Title: Macaca fascicularis Coiled-coil domain-containing protein 22 (CCDC22)

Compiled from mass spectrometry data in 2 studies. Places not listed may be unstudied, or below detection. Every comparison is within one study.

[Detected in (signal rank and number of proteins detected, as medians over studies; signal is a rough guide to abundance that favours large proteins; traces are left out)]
liver [rank 1700 of 4300 (1 study)]
spinal cord [rank 2000 of 5200 (1 study)]
cerebral cortex [rank 2200 of 5300 (1 study)]